## Arabidopsis thaliana Pentatricopeptide repeat-containing protein At4g01400, mitochondrial (At4g01400) [Q8LDU5]

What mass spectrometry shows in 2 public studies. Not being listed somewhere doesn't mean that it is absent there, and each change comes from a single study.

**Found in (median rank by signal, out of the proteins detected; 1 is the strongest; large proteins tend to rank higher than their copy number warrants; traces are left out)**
- cultured cells	no. 1900 of 2800 (1 study)
- leaf epidermis	no. 2100 of 3700 (1 study)
- leaf epidermis (Arabidopsis thaliana with Fusarium graminearum)	no. 2200 of 3600 (1 study)